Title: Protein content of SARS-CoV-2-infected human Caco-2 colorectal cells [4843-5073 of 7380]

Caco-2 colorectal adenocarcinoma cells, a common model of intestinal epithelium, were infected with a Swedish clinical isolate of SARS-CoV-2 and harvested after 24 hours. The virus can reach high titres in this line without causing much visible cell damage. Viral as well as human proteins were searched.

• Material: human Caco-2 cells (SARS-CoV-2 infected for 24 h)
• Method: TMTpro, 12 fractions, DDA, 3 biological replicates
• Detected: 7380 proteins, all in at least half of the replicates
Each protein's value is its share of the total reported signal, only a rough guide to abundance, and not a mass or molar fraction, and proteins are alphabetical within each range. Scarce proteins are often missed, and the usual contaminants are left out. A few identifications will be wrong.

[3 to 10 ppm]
gene	accession	protein name
AAK1	Q2M2I8	AP2-associated protein kinase 1
ABHD5	Q8WTS1	1-acylglycerol-3-phosphate O-acyltransferase ABHD5
ABHD6	Q9BV23	Monoacylglycerol lipase ABHD6
ABR	Q12979	Active breakpoint cluster region-related protein
ACTR8	Q9H981	Actin-related protein 8
ADGRG6	Q86SQ4	Adhesion G-protein coupled receptor G6
AFAP1	Q8N556	Actin filament-associated protein 1
AFG2B	Q9BVQ7	ATPase family gene 2 protein homolog B
AGA	P20933	N(4)-(beta-N-acetylglucosaminyl)-L-asparaginase
AP1AR	Q63HQ0	AP-1 complex-associated regulatory protein
ARHGAP28	Q9P2N2	Rho GTPase-activating protein 28
ARHGAP29	Q52LW3	Rho GTPase-activating protein 29
ARHGAP42	A6NI28	Rho GTPase-activating protein 42
ARHGEF5	Q12774	Rho guanine nucleotide exchange factor 5
ARL6IP4	Q66PJ3	ADP-ribosylation factor-like protein 6-interacting protein 4
ARMC1	Q9NVT9	Armadillo repeat-containing protein 1
ASPM	Q8IZT6	Abnormal spindle-like microcephaly-associated protein
ATP2B4	P23634	Plasma membrane calcium-transporting ATPase 4
ATP5PF	P18859	ATP synthase peripheral stalk subunit F6, mitochondrial
BET1	O15155	BET1 homolog
BID	P55957	BH3-interacting domain death agonist
BLOC1S3	Q6QNY0	Biogenesis of lysosome-related organelles complex 1 subunit 3
BRMS1L	Q5PSV4	Breast cancer metastasis-suppressor 1-like protein
C1orf174	Q8IYL3	UPF0688 protein C1orf174
CA8	P35219	Carbonic anhydrase-related protein
CAMLG	P49069	Guided entry of tail-anchored proteins factor CAMLG
CCDC117	Q8IWD4	Coiled-coil domain-containing protein 117
CDC42BPA	Q5VT25	Serine/threonine-protein kinase MRCK alpha
CDCA3	Q99618	Cell division cycle-associated protein 3
CDCA8	Q53HL2	Borealin
CETN3	O15182	Centrin-3
CHAF1A	Q13111	Chromatin assembly factor 1 subunit A
CHML	P26374	Rab proteins geranylgeranyltransferase component A 2
CLCN5	P51795	H(+)/Cl(-) exchange transporter 5
CLDND1	Q9NY35	Claudin domain-containing protein 1
CNPY4	Q8N129	Protein canopy homolog 4
COMMD9	Q9P000	COMM domain-containing protein 9
COQ3	Q9NZJ6	Ubiquinone biosynthesis O-methyltransferase, mitochondrial
CPNE7	Q9UBL6	Copine-7
CST3	P01034	Cystatin-C
CTDSPL	O15194	CTD small phosphatase-like protein
DAXX	Q9UER7	Death domain-associated protein 6
DEPTOR	Q8TB45	DEP domain-containing mTOR-interacting protein
DHPS	P49366	Deoxyhypusine synthase
DHX33	Q9H6R0	ATP-dependent RNA helicase DHX33
DMXL1	Q9Y485	DmX-like protein 1
DNAJB14	Q8TBM8	DnaJ homolog subfamily B member 14
DOCK6	Q96HP0	Dedicator of cytokinesis protein 6
DPCD	Q9BVM2	Protein DPCD
DPH2	Q9BQC3	2-(3-amino-3-carboxypropyl)histidine synthase subunit 2
DRAP1	Q14919	Dr1-associated corepressor
DUSP23	Q9BVJ7	Dual specificity protein phosphatase 23
DYM	Q7RTS9	Dymeclin
EDEM3	Q9BZQ6	ER degradation-enhancing alpha-mannosidase-like protein 3
EDRF1	Q3B7T1	Erythroid differentiation-related factor 1
EIF4ENIF1	Q9NRA8	Eukaryotic translation initiation factor 4E transporter
ENDOG	Q14249	Endonuclease G, mitochondrial
EPB41L3	Q9Y2J2	Band 4.1-like protein 3
EPHB4	P54760	Ephrin type-B receptor 4
ESS2	Q96DF8	Splicing factor ESS-2 homolog
FAM118A	Q9NWS6	Protein FAM118A
FAM20B	O75063	Glycosaminoglycan xylosylkinase
FAM98C	Q17RN3	Protein FAM98C
FBXO7	Q9Y3I1	F-box only protein 7
FERMT1	Q9BQL6	Fermitin family homolog 1
FGFR1OP2	Q9NVK5	FGFR1 oncogene partner 2
FHIP1B	Q8N612	FHF complex subunit HOOK-interacting protein 1B
FHIP2A	Q5W0V3	FHF complex subunit HOOK interacting protein 2A
FMNL2	Q96PY5	Formin-like protein 2
FOCAD	Q5VW36	Focadhesin
FOXA1	P55317	Hepatocyte nuclear factor 3-alpha
FOXP1	Q9H334	Forkhead box protein P1
GJA1	P17302	Gap junction alpha-1 protein
GLTP	Q9NZD2	Glycolipid transfer protein
GMEB2	Q9UKD1	Glucocorticoid modulatory element-binding protein 2
GMNN	O75496	Geminin
GNB1L	Q9BYB4	Guanine nucleotide-binding protein subunit beta-like protein 1
GSDMA	Q96QA5	Gasdermin-A
GSDME	O60443	Gasdermin-E
GSTA4	O15217	Glutathione S-transferase A4
GTF2A1	P52655	Transcription initiation factor IIA subunit 1
GUK1	Q16774	Guanylate kinase
GULP1	Q9UBP9	PTB domain-containing engulfment adapter protein 1
GYS2	P54840	Glycogen [starch] synthase, liver
HECTD3	Q5T447	E3 ubiquitin-protein ligase HECTD3
HIP1	O00291	Huntingtin-interacting protein 1
ICMT	O60725	Protein-S-isoprenylcysteine O-methyltransferase
ING1	Q9UK53	Inhibitor of growth protein 1
INO80C	Q6PI98	INO80 complex subunit C
INTS11	Q5TA45	Integrator complex subunit 11
ITGB8	P26012	Integrin beta-8
KDM5A	P29375	Lysine-specific demethylase 5A
KTI12	Q96EK9	Protein KTI12 homolog
L1CAM	P32004	Neural cell adhesion molecule L1
LAMTOR4	Q0VGL1	Ragulator complex protein LAMTOR4
LIN28B	Q6ZN17	Protein lin-28 homolog B
LONP2	Q86WA8	Lon protease homolog 2, peroxisomal
LPIN3	Q9BQK8	Phosphatidate phosphatase LPIN3
LZTFL1	Q9NQ48	Leucine zipper transcription factor-like protein 1
MAFK	O60675	Transcription factor MafK
MANBA	O00462	Beta-mannosidase
MAPK8	P45983	Mitogen-activated protein kinase 8
MAPK9	P45984	Mitogen-activated protein kinase 9
MCUB	Q9NWR8	Calcium uniporter regulatory subunit MCUb, mitochondrial
MERTK	Q12866	Tyrosine-protein kinase Mer
METTL1	Q9UBP6	tRNA (guanine-N(7)-)-methyltransferase
MMGT1	Q8N4V1	ER membrane protein complex subunit 5
MRPL10	Q7Z7H8	Large ribosomal subunit protein uL10m
MRPL51	Q4U2R6	Large ribosomal subunit protein mL51
MSI1	O43347	RNA-binding protein Musashi homolog 1
MST1R	Q04912	Macrophage-stimulating protein receptor
MTF2	Q9Y483	Metal-response element-binding transcription factor 2
MTMR2	Q13614	Phosphatidylinositol-3,5-bisphosphate 3-phosphatase MTMR2
MYO19	Q96H55	Unconventional myosin-XIX
MYRF	Q9Y2G1	Myelin regulatory factor
MZT2B	Q6NZ67	Mitotic-spindle organizing protein 2B
NAA16	Q6N069	N-alpha-acetyltransferase 16, NatA auxiliary subunit
NAT1	P18440	Arylamine N-acetyltransferase 1
NCKIPSD	Q9NZQ3	NCK-interacting protein with SH3 domain
NDUFS7	O75251	NADH dehydrogenase [ubiquinone] iron-sulfur protein 7, mitochondrial
NECTIN3	Q9NQS3	Nectin-3
NFATC2	Q13469	Nuclear factor of activated T-cells, cytoplasmic 2
NKAPD1	Q6ZUT1	Uncharacterized protein NKAPD1
NME3	Q13232	Nucleoside diphosphate kinase 3
NME4	O00746	Nucleoside diphosphate kinase, mitochondrial
NOPCHAP1	Q8N5I9	NOP protein chaperone 1
NSUN4	Q96CB9	5-cytosine rRNA methyltransferase NSUN4
NUDT15	Q9NV35	Nucleotide triphosphate diphosphatase NUDT15
OGFOD3	Q6PK18	2-oxoglutarate and iron-dependent oxygenase domain-containing protein 3
OXNAD1	Q96HP4	Oxidoreductase NAD-binding domain-containing protein 1
P2RX4	Q99571	P2X purinoceptor 4
PBLD	P30039	Phenazine biosynthesis-like domain-containing protein
PCDH7	O60245	Protocadherin-7
PCYOX1L	Q8NBM8	Prenylcysteine oxidase 1-like
PDZD8	Q8NEN9	PDZ domain-containing protein 8
PHACTR2	O75167	Phosphatase and actin regulator 2
PHF10	Q8WUB8	PHD finger protein 10
PHKA1	P46020	Phosphorylase b kinase regulatory subunit alpha, skeletal muscle isoform
PITX1	P78337	Pituitary homeobox 1
PLEK2	Q9NYT0	Pleckstrin-2
POMP	Q9Y244	Proteasome maturation protein
POP7	O75817	Ribonuclease P protein subunit p20
PPP1CC	P36873	Serine/threonine-protein phosphatase PP1-gamma catalytic subunit
PPP3R1	P63098	Calcineurin subunit B type 1
PRKRIP1	Q9H875	PRKR-interacting protein 1
PRPF38B	Q5VTL8	Pre-mRNA-splicing factor 38B
PTGR2	Q8N8N7	Prostaglandin reductase 2
PTGR3	Q8N4Q0	Prostaglandin reductase 3
PTPMT1	Q8WUK0	Phosphatidylglycerophosphatase and protein-tyrosine phosphatase 1
RAD51AP1	Q96B01	RAD51-associated protein 1
RAF1	P04049	RAF proto-oncogene serine/threonine-protein kinase
RAPGEF6	Q8TEU7	Rap guanine nucleotide exchange factor 6
RASAL2	Q9UJF2	Ras GTPase-activating protein nGAP
REPIN1	Q9BWE0	DNA-binding protein REPIN1
RGS10	O43665	Regulator of G-protein signaling 10
RMND5A	Q9H871	E3 ubiquitin-protein transferase RMND5A
RPL36AL	Q969Q0	Ribosomal protein eL42-like
RPP40	O75818	Ribonuclease P protein subunit p40
RRP36	Q96EU6	Ribosomal RNA processing protein 36 homolog
RSPRY1	Q96DX4	RING finger and SPRY domain-containing protein 1
RTN1	Q16799	Reticulon-1
SCML2	Q9UQR0	Sex comb on midleg-like protein 2
SELENOO	Q9BVL4	Protein adenylyltransferase SelO, mitochondrial
SELENOT	P62341	Thioredoxin reductase-like selenoprotein T
SH3BP4	Q9P0V3	SH3 domain-binding protein 4
SH3BP5L	Q7L8J4	SH3 domain-binding protein 5-like
SHANK2	Q9UPX8	SH3 and multiple ankyrin repeat domains protein 2
SHC1	P29353	SHC-transforming protein 1
SIK3	Q9Y2K2	Serine/threonine-protein kinase SIK3
SIMC1	Q8NDZ2	SUMO-interacting motif-containing protein 1
SIRT5	Q9NXA8	NAD-dependent protein deacylase sirtuin-5, mitochondrial
SLC17A5	Q9NRA2	Sialin
SLC30A6	Q6NXT4	Zinc transporter 6
SLC30A7	Q8NEW0	Zinc transporter 7
SLC38A10	Q9HBR0	Solute carrier family 38 member 10
SLC38A4	Q969I6	Sodium-coupled neutral amino acid transporter 4
SMAD5	Q99717	Mothers against decapentaplegic homolog 5
SMARCAL1	Q9NZC9	SWI/SNF-related matrix-associated actin-dependent regulator of chromatin subfamily A-like protein 1
SMG9	Q9H0W8	Nonsense-mediated mRNA decay factor SMG9
SPAG1	Q07617	Sperm-associated antigen 1
SPNS1	Q9H2V7	Protein spinster homolog 1
SRGAP1	Q7Z6B7	SLIT-ROBO Rho GTPase-activating protein 1
SRR	Q9GZT4	Serine racemase
STAM2	O75886	Signal transducing adapter molecule 2
STARD9	Q9P2P6	StAR-related lipid transfer protein 9
STEEP1	Q9H5V9	STING ER exit protein
STK38L	Q9Y2H1	Serine/threonine-protein kinase 38-like
SUMF1	Q8NBK3	Formylglycine-generating enzyme
SUMO3	P55854	Small ubiquitin-related modifier 3
SYNJ2	O15056	Synaptojanin-2
TAB2	Q9NYJ8	TGF-beta-activated kinase 1 and MAP3K7-binding protein 2
TACO1	Q9BSH4	Translational activator of cytochrome c oxidase 1
TAF7	Q15545	Transcription initiation factor TFIID subunit 7
TBC1D7	Q9P0N9	TBC1 domain family member 7
TBC1D8	O95759	TBC1 domain family member 8
TEAD3	Q99594	Transcriptional enhancer factor TEF-5
TEFM	Q96QE5	Transcription elongation factor, mitochondrial
TEX2	Q8IWB9	Testis-expressed protein 2
TGFBRAP1	Q8WUH2	Transforming growth factor-beta receptor-associated protein 1
THADA	Q6YHU6	tRNA (32-2'-O)-methyltransferase regulator THADA
TIMP1	P01033	Metalloproteinase inhibitor 1
TM7SF2	O76062	Delta(14)-sterol reductase TM7SF2
TMC4	Q7Z404	Voltage-gated chloride channel TMC4
TMEM38B	Q9NVV0	Trimeric intracellular cation channel type B
TRAPPC11	Q7Z392	Trafficking protein particle complex subunit 11
TRIM3	O75382	Tripartite motif-containing protein 3
TTC13	Q8NBP0	Tetratricopeptide repeat protein 13
TYSND1	Q2T9J0	Peroxisomal leader peptide-processing protease
UBXN6	Q9BZV1	UBX domain-containing protein 6
UNC13D	Q70J99	Protein unc-13 homolog D
UPP1	Q16831	Uridine phosphorylase 1
USF1	P22415	Upstream stimulatory factor 1
USF2	Q15853	Upstream stimulatory factor 2
USP6NL	Q92738	USP6 N-terminal-like protein
UTP23	Q9BRU9	rRNA-processing protein UTP23 homolog
VANGL1	Q8TAA9	Vang-like protein 1
VCPIP1	Q96JH7	Deubiquitinating protein VCPIP1
WDR44	Q5JSH3	WD repeat-containing protein 44
WDR59	Q6PJI9	GATOR2 complex protein WDR59
WDR73	Q6P4I2	Integrator complex assembly factor WDR73
ZBTB7A	O95365	Zinc finger and BTB domain-containing protein 7A
ZCCHC9	Q8N567	Zinc finger CCHC domain-containing protein 9
ZDHHC17	Q8IUH5	Palmitoyltransferase ZDHHC17
ZFHX3	Q15911	Zinc finger homeobox protein 3
ZNF22	P17026	Zinc finger protein 22
ZNF346	Q9UL40	Zinc finger protein 346
ZNF444	Q8N0Y2	Zinc finger protein 444
ZNF644	Q9H582	Zinc finger protein 644
ZNG1B	Q8IUF1	Zinc-regulated GTPase metalloprotein activator 1B
ZWINT	O95229	Outer kinetochore KNL1 complex subunit ZWINT
ZYG11B	Q9C0D3	Protein zyg-11 homolog B